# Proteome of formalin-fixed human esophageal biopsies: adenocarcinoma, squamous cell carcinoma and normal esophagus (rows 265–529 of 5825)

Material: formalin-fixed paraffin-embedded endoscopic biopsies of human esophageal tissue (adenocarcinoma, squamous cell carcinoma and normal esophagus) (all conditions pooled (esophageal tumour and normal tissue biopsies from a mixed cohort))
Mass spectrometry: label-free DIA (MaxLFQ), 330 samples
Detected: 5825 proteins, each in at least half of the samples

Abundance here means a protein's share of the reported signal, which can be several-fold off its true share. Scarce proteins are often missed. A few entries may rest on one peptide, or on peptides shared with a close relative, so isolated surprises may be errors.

symbol,protein_name,share (%)
CYB5R3,NADH-cytochrome b5 reductase 3,0.058
VTN,Vitronectin,0.058
IQGAP1,Ras GTPase-activating-like protein IQGAP1,0.057
LYZ,Lysozyme C,0.057
EPX,Eosinophil peroxidase,0.057
SPRR3,Small proline-rich protein 3,0.057
PYGB,"Glycogen phosphorylase, brain form",0.056
FTH1,Ferritin heavy chain,0.056
ACTR2,Actin-related protein 2,0.056
GNB2,Guanine nucleotide-binding protein G(I)/G(S)/G(T) subunit beta-2,0.056
PCBP1,Poly(rC)-binding protein 1,0.056
RPL36,Large ribosomal subunit protein eL36,0.056
PGD,"6-phosphogluconate dehydrogenase, decarboxylating",0.055
RPL17,Large ribosomal subunit protein uL22,0.055
NOP2,28S rRNA (cytosine(4447)-C(5))-methyltransferase,0.055
VDAC2,Non-selective voltage-gated ion channel VDAC2,0.055
RAB11B,Ras-related protein Rab-11B,0.055
LUM,Lumican,0.055
LRRC59,Leucine-rich repeat-containing protein 59,0.054
PA2G4,Proliferation-associated protein 2G4,0.054
SERPINA1,Alpha-1-antitrypsin,0.054
CORO1A,Coronin-1A,0.054
UBE2N,Ubiquitin-conjugating enzyme E2 N,0.054
RPL27,Large ribosomal subunit protein eL27,0.054
MYL12B/MYL12A,Myosin regulatory light chain 12B,0.054
EEF1B2,Elongation factor 1-beta,0.054
RNH1,Ribonuclease inhibitor,0.054
CMPK1,UMP-CMP kinase,0.053
RPS8,Small ribosomal subunit protein eS8,0.053
ATP5F1C,"ATP synthase F(1) complex subunit gamma, mitochondrial",0.053
SET,Protein SET,0.053
HK1,Hexokinase-1,0.052
GNAI2,Guanine nucleotide-binding protein G(i) subunit alpha-2,0.052
HSPA9,"Stress-70 protein, mitochondrial",0.052
ENO1,Alpha-enolase,0.052
RPL31,Large ribosomal subunit protein eL31,0.052
CALM1/CALM2/CALM3,Calmodulin-1,0.051
RAB5C,Ras-related protein Rab-5C,0.051
RAC2,Ras-related C3 botulinum toxin substrate 2,0.051
SERPINB1,Leukocyte elastase inhibitor,0.051
PARK7,Parkinson disease protein 7,0.05
EIF2S3,Eukaryotic translation initiation factor 2 subunit 3,0.05
XRCC6,X-ray repair cross-complementing protein 6,0.05
DES,Desmin,0.05
PSME2,Proteasome activator complex subunit 2,0.049
CALD1,Caldesmon,0.049
TLN1,Talin-1,0.049
RPL5,Large ribosomal subunit protein uL18,0.049
DHX9,ATP-dependent RNA helicase A,0.049
COL5A1,Collagen alpha-1(V) chain,0.049
HDLBP,Vigilin,0.048
VDAC1,Non-selective voltage-gated ion channel VDAC1,0.048
RPN1,Dolichyl-diphosphooligosaccharide--protein glycosyltransferase subunit 1,0.048
CAPZB,F-actin-capping protein subunit beta,0.048
COPB1,Coatomer subunit beta,0.048
COPA,Coatomer subunit alpha,0.048
EIF5A,Eukaryotic translation initiation factor 5A-1,0.047
SSR4,Translocon-associated protein subunit delta,0.047
CORO1B,Coronin-1B,0.047
S100A14,Protein S100-A14,0.047
DDX17,Probable ATP-dependent RNA helicase DDX17,0.047
COX5B,"Cytochrome c oxidase subunit 5B, mitochondrial",0.047
RPL3,Large ribosomal subunit protein uL3,0.047
CALML3,Calmodulin-like protein 3,0.047
EIF6,Eukaryotic translation initiation factor 6,0.047
PRKCSH,Glucosidase 2 subunit beta,0.046
ACADVL,"Very long-chain specific acyl-CoA dehydrogenase, mitochondrial",0.046
RPL30,Large ribosomal subunit protein eL30,0.046
HNRNPC,Heterogeneous nuclear ribonucleoproteins C1/C2,0.046
AKR1D1,Aldo-keto reductase family 1 member D1,0.046
APMAP,Adipocyte plasma membrane-associated protein,0.046
YWHAB,14-3-3 protein beta/alpha,0.045
RPLP0,Large ribosomal subunit protein uL10,0.045
SPTAN1,"Spectrin alpha chain, non-erythrocytic 1",0.045
HNRNPF,Heterogeneous nuclear ribonucleoprotein F,0.045
H1-10,Histone H1.10,0.045
RPL23,Large ribosomal subunit protein uL14,0.044
ALDH3A1,"Aldehyde dehydrogenase, dimeric NADP-preferring",0.044
COL18A1,Collagen alpha-1(XVIII) chain,0.044
RPS28,Small ribosomal subunit protein eS28,0.044
HLA-DRB1,"HLA class II histocompatibility antigen, DRB1 beta chain",0.044
SLC2A1,"Solute carrier family 2, facilitated glucose transporter member 1",0.044
PSMC3,26S proteasome regulatory subunit 6A,0.044
RPL10,Large ribosomal subunit protein uL16,0.044
DEFA1/DEFA3,Neutrophil defensin 1,0.044
PSMA1,Proteasome subunit alpha type-1,0.044
TNC,Tenascin,0.044
GLUD1,"Glutamate dehydrogenase 1, mitochondrial",0.043
ANXA10,Annexin A10,0.043
CSTA,Cystatin-A,0.043
KHSRP,Far upstream element-binding protein 2,0.043
PCBP2,Poly(rC)-binding protein 2,0.043
LGALS3BP,Galectin-3-binding protein,0.043
RALYL,RNA-binding Raly-like protein,0.043
CAT,Catalase,0.042
ARHGDIA,Rho GDP-dissociation inhibitor 1,0.042
SNRPD3,Small nuclear ribonucleoprotein Sm D3,0.042
PDIA4,Protein disulfide-isomerase A4,0.042
CA1,Carbonic anhydrase 1,0.042
PLG,Plasminogen,0.042
TUBB,Tubulin beta chain,0.041
MVP,Major vault protein,0.041
CKAP4,Cytoskeleton-associated protein 4,0.041
PPL,Periplakin,0.041
LAMP2,Lysosome-associated membrane glycoprotein 2,0.041
ITGB6,Integrin beta-6,0.041
EIF3CL/EIF3C,Eukaryotic translation initiation factor 3 subunit C-like protein,0.041
AK2,"Adenylate kinase 2, mitochondrial",0.041
RPL21,Large ribosomal subunit protein eL21,0.041
RBBP7,Histone-binding protein RBBP7,0.04
PSAP,Prosaposin,0.04
ARPC5,Actin-related protein 2/3 complex subunit 5,0.04
ALDH1A1,Aldehyde dehydrogenase 1A1,0.04
ASS1,Argininosuccinate synthase,0.04
LRPPRC,"Leucine-rich PPR motif-containing protein, mitochondrial",0.04
RPL9,Large ribosomal subunit protein uL6,0.04
TRIM29,Tripartite motif-containing protein 29,0.039
LCP1,Plastin-2,0.039
RPL12,Large ribosomal subunit protein uL11,0.039
HP1BP3,Heterochromatin protein 1-binding protein 3,0.039
RRBP1,Ribosome-binding protein 1,0.039
BANF1,Barrier-to-autointegration factor,0.039
FUBP1,Far upstream element-binding protein 1,0.039
IDH1,Isocitrate dehydrogenase [NADP] cytoplasmic,0.038
SPTBN1,"Spectrin beta chain, non-erythrocytic 1",0.038
DARS1,"Aspartate--tRNA ligase, cytoplasmic",0.038
NAMPT,Nicotinamide phosphoribosyltransferase,0.038
PSMC1,26S proteasome regulatory subunit 4,0.038
S100A10,Protein S100-A10,0.038
PEBP1,Phosphatidylethanolamine-binding protein 1,0.038
RAB1A,Ras-related protein Rab-1A,0.038
CBR1,Carbonyl reductase [NADPH] 1,0.038
RPL28,Large ribosomal subunit protein eL28,0.038
CANX,Calnexin,0.038
PAFAH1B1,Platelet-activating factor acetylhydrolase IB subunit beta,0.038
DPYSL2,Dihydropyrimidinase-related protein 2,0.037
FLNB,Filamin-B,0.037
RPL19,Large ribosomal subunit protein eL19,0.037
RAB7A,Ras-related protein Rab-7a,0.037
EIF4B,Eukaryotic translation initiation factor 4B,0.037
ACTBL2,Beta-actin-like protein 2,0.037
COPB2,Coatomer subunit beta',0.037
ETHE1,"Persulfide dioxygenase ETHE1, mitochondrial",0.037
ATP5PD,"ATP synthase peripheral stalk subunit d, mitochondrial",0.037
RPLP2,Large ribosomal subunit protein P2,0.037
CAP1,Adenylyl cyclase-associated protein 1,0.037
H1-0,Histone H1.0,0.036
IGLC2,Immunoglobulin lambda constant 2,0.036
RALY,RNA-binding protein Raly,0.036
TXNDC5,Thioredoxin domain-containing protein 5,0.036
LMNB2,Lamin-B2,0.036
PPP1CA,Serine/threonine-protein phosphatase PP1-alpha catalytic subunit,0.036
PSME3,Proteasome activator complex subunit 3,0.036
CPNE3,Copine-3,0.036
GNL3,Guanine nucleotide-binding protein-like 3,0.036
CTNNA1,Catenin alpha-1,0.036
STT3B,Dolichyl-diphosphooligosaccharide--protein glycosyltransferase subunit STT3B,0.036
PKP1,Plakophilin-1,0.036
HNRNPR,Heterogeneous nuclear ribonucleoprotein R,0.036
CAPNS1,Calpain small subunit 1,0.035
HNRNPUL2,Heterogeneous nuclear ribonucleoprotein U-like protein 2,0.035
LAMB2,Laminin subunit beta-2,0.035
PPP2R1A,Serine/threonine-protein phosphatase 2A 65 kDa regulatory subunit A alpha isoform,0.035
MDH1,"Malate dehydrogenase, cytoplasmic",0.035
CAVIN1,Caveolae-associated protein 1,0.035
WARS1,"Tryptophan--tRNA ligase, cytoplasmic",0.035
DDX3X,ATP-dependent RNA helicase DDX3X,0.035
TMPO,"Lamina-associated polypeptide 2, isoform alpha",0.035
HADHB,"Trifunctional enzyme subunit beta, mitochondrial",0.035
RPS27,Small ribosomal subunit protein eS27,0.035
PDCD6IP,Programmed cell death 6-interacting protein,0.035
TMED9,Transmembrane emp24 domain-containing protein 9,0.035
PRTN3,Myeloblastin,0.035
RAB6A,Ras-related protein Rab-6A,0.034
ARHGAP1,Rho GTPase-activating protein 1,0.034
DLST,"Dihydrolipoyllysine-residue succinyltransferase component of 2-oxoglutarate dehydrogenase complex, mitochondrial",0.034
PPP2CB,Serine/threonine-protein phosphatase 2A catalytic subunit beta isoform,0.034
EIF2S1,Eukaryotic translation initiation factor 2 subunit 1,0.034
BCAP31,B-cell receptor-associated protein 31,0.034
FBLN1,Fibulin-1,0.034
PFKL,"ATP-dependent 6-phosphofructokinase, liver type",0.034
UBE2V2,Ubiquitin-conjugating enzyme E2 variant 2,0.034
SNRPD1,Small nuclear ribonucleoprotein Sm D1,0.034
TCP1,T-complex protein 1 subunit alpha,0.034
SHMT2,"Serine hydroxymethyltransferase, mitochondrial",0.033
GSR,"Glutathione reductase, mitochondrial",0.033
ERP44,Endoplasmic reticulum resident protein 44,0.033
PSMA3,Proteasome subunit alpha type-3,0.033
LMAN1,Protein ERGIC-53,0.033
POSTN,Periostin,0.033
PRKDC,DNA-dependent protein kinase catalytic subunit,0.033
CEACAM6,Cell adhesion molecule CEACAM6,0.033
YWHAQ,14-3-3 protein theta,0.033
PRDX4,Peroxiredoxin-4,0.033
PGRMC2,Membrane-associated progesterone receptor component 2,0.032
U2AF1,Splicing factor U2AF 35 kDa subunit,0.032
SRSF1,Serine/arginine-rich splicing factor 1,0.032
PTBP1,Polypyrimidine tract-binding protein 1,0.032
NME2,Nucleoside diphosphate kinase B,0.032
ACO2,"Aconitate hydratase, mitochondrial",0.032
ATP5PO,"ATP synthase peripheral stalk subunit OSCP, mitochondrial",0.032
ECH1,"Delta(3,5)-Delta(2,4)-dienoyl-CoA isomerase, mitochondrial",0.032
IMPDH2,Inosine-5'-monophosphate dehydrogenase 2,0.032
CLTA,Clathrin light chain A,0.032
SELENBP1,Methanethiol oxidase,0.032
DYNC1H1,Cytoplasmic dynein 1 heavy chain 1,0.032
EHD2,EH domain-containing protein 2,0.032
BSG,Basigin,0.031
HMGCS2,"Hydroxymethylglutaryl-CoA synthase, mitochondrial",0.031
MAL2,Protein MAL2,0.031
SRI,Sorcin,0.031
ILF2,Interleukin enhancer-binding factor 2,0.031
RNASE2,Non-secretory ribonuclease,0.031
PSMA7,Proteasome subunit alpha type-7,0.031
G6PD,Glucose-6-phosphate 1-dehydrogenase,0.031
SSR1,Translocon-associated protein subunit alpha,0.031
EVPL,Envoplakin,0.031
NDUFS1,"NADH-ubiquinone oxidoreductase 75 kDa subunit, mitochondrial",0.031
SLC4A1,Band 3 anion transport protein,0.03
TGM3,Protein-glutamine gamma-glutamyltransferase E,0.03
NAGK,N-acetyl-D-glucosamine kinase,0.03
COL12A1,Collagen alpha-1(XII) chain,0.03
GCA,Grancalcin,0.03
CNN1,Calponin-1,0.03
SLC25A3,Solute carrier family 25 member 3,0.03
SAMHD1,Deoxynucleoside triphosphate triphosphohydrolase SAMHD1,0.03
RNASE3,Eosinophil cationic protein,0.03
ARPC1A,Actin-related protein 2/3 complex subunit 1A,0.03
TAPBP,Tapasin,0.03
SSBP1,"Single-stranded DNA-binding protein, mitochondrial",0.03
KHDRBS1,"KH domain-containing, RNA-binding, signal transduction-associated protein 1",0.03
COX4I1,"Cytochrome c oxidase subunit 4 isoform 1, mitochondrial",0.03
EPHX1,Epoxide hydrolase 1,0.029
SERPINB3,Serpin B3,0.029
PDLIM7,PDZ and LIM domain protein 7,0.029
IGKV2-28/IGKV2D-28,Immunoglobulin kappa variable 2-28,0.029
CCT4,T-complex protein 1 subunit delta,0.029
PDCD6,Programmed cell death protein 6,0.029
HNRNPL,Heterogeneous nuclear ribonucleoprotein L,0.029
CCT3,T-complex protein 1 subunit gamma,0.029
CS,"Citrate synthase, mitochondrial",0.029
MYO1C,Unconventional myosin-Ic,0.029
DNM2,Dynamin-2,0.029
COL4A2,Collagen alpha-2(IV) chain,0.029
TXN,Thioredoxin,0.029
YWHAH,14-3-3 protein eta,0.029
ELANE,Neutrophil elastase,0.029
PRDX3,"Thioredoxin-dependent peroxide reductase, mitochondrial",0.029
HDAC1,Histone deacetylase 1,0.028
ITGA6,Integrin alpha-6,0.028
FBLN5,Fibulin-5,0.028
ACTA1,"Actin, alpha skeletal muscle",0.028
A2M,Alpha-2-macroglobulin,0.028
CSRP1,Cysteine and glycine-rich protein 1,0.028
AK3,"GTP:AMP phosphotransferase AK3, mitochondrial",0.028
ARPC5L,Actin-related protein 2/3 complex subunit 5-like protein,0.028
JCHAIN,Immunoglobulin J chain,0.028
CAPG,Macrophage-capping protein,0.028
CLTB,Clathrin light chain B,0.028
FTL,Ferritin light chain,0.028
VAT1,Synaptic vesicle membrane protein VAT-1 homolog,0.028
NDUFS3,"NADH dehydrogenase [ubiquinone] iron-sulfur protein 3, mitochondrial",0.028
UQCRC1,"Cytochrome b-c1 complex subunit 1, mitochondrial",0.028
HYOU1,Hypoxia up-regulated protein 1,0.028
DAD1,Dolichyl-diphosphooligosaccharide--protein glycosyltransferase subunit DAD1,0.028